# Plasmodium falciparum Fumarate hydratase (PF3D7_0927300)

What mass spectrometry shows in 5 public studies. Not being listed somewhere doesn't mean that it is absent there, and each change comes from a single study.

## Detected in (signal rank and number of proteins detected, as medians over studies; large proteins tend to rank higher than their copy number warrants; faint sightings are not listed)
* stage V gametocytes; rank 670 of 2300 (1 study)
* gametocytes; rank 970 of 4300 (1 study)
* asexual blood stage (Plasmodium falciparum with Homo sapiens); rank 1300 of 5900 (1 study)
* cultured cells; rank 1200 of 3800 (2 studies, 820 to 1500)
* cultured cells (Plasmodium falciparum with Homo sapiens); rank 1100 of 2500 (1 study)

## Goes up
* Plasmodium falciparum gametocytes in cultured human red blood cells; GD1 knockout vs wild type, day 3: 1.6-fold (n=5)